Title: Telomerase associated protein 1 (TEP1) in Sus scrofa

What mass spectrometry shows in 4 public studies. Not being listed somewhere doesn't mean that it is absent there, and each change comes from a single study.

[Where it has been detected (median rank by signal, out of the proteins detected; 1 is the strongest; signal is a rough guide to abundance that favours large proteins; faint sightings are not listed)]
* pancreas: no. 2300 of 6500 (2 studies, 2200 to 2500)
* pancreatic ductal organoids: no. 4500 of 8300 (1 study)

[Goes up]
* Duchenne muscular dystrophy model (DMD exon 52 deletion) vs wild type — skeletal muscle (tibialis cranialis) of 3.5-month-old pigs — quantified only in DMD (n=3)